Staphylococcus aureus proteins captured by an alkyne pyridoxal cofactor-trap probe (P2, 10 µM) versus DMSO

Pyridoxal kinases phosphorylate pyridoxal to pyridoxal 5'-phosphate, the cofactor of many amino-acid-metabolising enzymes. In some of these kinases a cysteine in a flexible lid forms a hemithioacetal with the substrate's aldehyde. This probe replaces the aldehyde with an electrophilic trap that binds reactive cysteines irreversibly and carries an alkyne handle. Stationary-phase S. aureus USA300 cells in PBS were exposed to the probe or to DMSO alone, then lysed; labelled proteins were clicked to biotin-azide and pulled down on avidin beads.

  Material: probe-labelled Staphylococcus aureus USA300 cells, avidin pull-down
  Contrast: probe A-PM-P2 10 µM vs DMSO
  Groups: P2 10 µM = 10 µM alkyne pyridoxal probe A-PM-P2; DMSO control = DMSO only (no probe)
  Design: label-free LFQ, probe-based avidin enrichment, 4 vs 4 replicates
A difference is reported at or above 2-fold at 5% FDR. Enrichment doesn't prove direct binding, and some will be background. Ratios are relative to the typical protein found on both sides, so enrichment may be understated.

Of 723 proteins tested, 1 was enriched.

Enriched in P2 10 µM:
Gene	Protein name	Fold	Same direction in	q
SAUSA300_2631	Putative N-acetyltransferase	37x	4/4	6e-09

At this dose a putative N-acetyltransferase is clearly enriched over the DMSO pull-down. The pyridoxal kinase ThiD does not pass the threshold here.